# Liver polar metabolites in high-fat-fed mice with versus without butylated hydroxyanisole

Male and female C57BL/6J mice were fed a high-fat diet for 16 weeks from 8 weeks of age, either alone or supplemented with 1.5% butylated hydroxyanisole (BHA). BHA is a phenolic antioxidant that activates the NRF2 transcription factor and induces glutathione synthesis and detoxification enzymes. Livers were collected after an overnight fast and profiled by HILIC LC-MS.

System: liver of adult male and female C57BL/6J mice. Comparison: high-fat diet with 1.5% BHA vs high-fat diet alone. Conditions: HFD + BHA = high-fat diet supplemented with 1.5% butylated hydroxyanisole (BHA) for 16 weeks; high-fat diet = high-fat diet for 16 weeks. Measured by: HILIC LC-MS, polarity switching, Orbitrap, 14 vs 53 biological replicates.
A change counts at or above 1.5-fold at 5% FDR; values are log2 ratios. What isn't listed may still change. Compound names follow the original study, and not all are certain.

Of 257 compounds tested, 38 were higher and 49 lower in “HFD + BHA” than in “high-fat diet”.

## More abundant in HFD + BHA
molecule,log2 ratio,q
cGMP,+5.3,3e-19
Ophthalmic acid,+4.5,1e-30
Porphobilinogen,+3.5,1e-30
Pyroglutamic acid,+2.6,1e-30
5-Aminopentanoic acid,+2.2,9e-19
gamma-Glutamylalanine,+2.0,2e-10
Valine,+2.0,5e-23
UDP-xylose,+1.7,9e-28
Malonic acid,+1.4,1e-07
Betaine,+1.4,7e-14
Argininosuccinic acid,+1.2,2e-12
Pipecolic acid,+1.2,4e-23
dTDP-Glucose,+1.1,2e-17
ADP-glucose,+1.1,9e-22
dAMP,+1.0,4e-05
Ornithine,+1.0,4e-11
S-Adenosylhomocysteine,+1.0,6e-17
UDP-N-acetylglucosamine,+1.0,7e-21
Glutathione disulfide,+0.9,1e-10
UMP,+0.9,2e-15
Deoxycarnitine,+0.9,2e-11
Dihydrouracil,+0.8,1e-05
UDP-N-acetylgalactosamine,+0.8,2e-23
Dihydrobiopterin,+0.8,1e-08
Carnosine,+0.8,0.02
UDP-Glucose,+0.8,1e-05
Phosphocreatine,+0.8,0.05
N6-Acetyllysine,+0.8,1e-07
TMP,+0.7,8e-06
Dimethylglycine,+0.7,3e-08
GMP,+0.7,2e-07
Guanosine,+0.7,3e-05
Glucaric acid,+0.7,9e-08
Cysteinylglycine,+0.7,0.0002
Guanidoacetic acid,+0.7,7e-07
N-Acetylserotonin,+0.6,0.002
CMP,+0.6,4e-09
Histidine,+0.6,1e-09

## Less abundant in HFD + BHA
metabolite,log2 ratio,q
N-Acetylasparagine,-2.6,1e-25
N-Acetylphenylalanine,-2.4,3e-19
Inosine,-2.4,4e-13
NADPH,-2.3,1e-05
Argininic acid,-2.1,8e-21
Glucosamine 6-phosphate,-2.1,7e-14
N-Acetylcysteine,-1.9,0.0004
Pantothenic acid,-1.9,1e-19
N-Acetylmethionine,-1.9,7e-07
Coenzyme A,-1.9,5e-05
Glutarylcarnitine,-1.7,1e-08
Methionine,-1.7,5e-16
5-Aminolevulinic acid,-1.4,3e-11
N-Acetylneuraminic acid,-1.4,4e-13
Glucose,-1.3,5e-16
N-Acetyltryptophan,-1.3,0.0006
N-alpha-Acetyllysine,-1.3,5e-08
Hydroxyproline,-1.3,2e-10
Phosphorylcholine,-1.3,3e-10
Dihydroxyacetone phosphate,-1.2,5e-05
Riboflavin,-1.2,8e-08
dCTP,-1.2,0.009
Glucosamine,-1.1,2e-16
N-Acetylleucine,-1.1,2e-10
Choline,-1.1,3e-05
Tryptophan,-1.1,1e-17
3-Hydroxy-3-methylglutaric acid,-1.0,1e-05
Galactosamine,-1.0,2e-15
Cytidine,-1.0,2e-07
Cysteic acid,-1.0,5e-08
Mannosamine,-0.9,2e-13
Malic acid,-0.9,1e-09
N-Formylmethionine,-0.8,0.02
Glycerol 2-phosphate,-0.8,4e-08
Sedoheptulose 7-phosphate,-0.8,1e-09
Lactic acid,-0.7,4e-08
Glyceraldehyde,-0.7,4e-08
dCDP,-0.7,0.0004
Homocitrulline,-0.7,0.008
Ribose 5-phosphate,-0.7,9e-06
Glucuronolactone,-0.7,1e-12
Ascorbic acid,-0.7,1e-12
Glycerol,-0.7,0.002
Quinolinic acid,-0.7,1e-07
Glyoxylic acid,-0.7,8e-16
Glyceraldehyde 3-phosphate,-0.6,0.0001
O-Succinylhomoserine,-0.6,0.004
Glycerophosphocholine,-0.6,2e-07
UDP-glucuronic acid,-0.6,0.01

Ophthalmic acid, pyroglutamic acid and gamma-glutamylalanine all rise with BHA. These are gamma-glutamyl products of glutamate-cysteine ligase, whose induction by NRF2 activators is well known. Glutathione disulfide also rises, while NADPH and coenzyme A fall several-fold.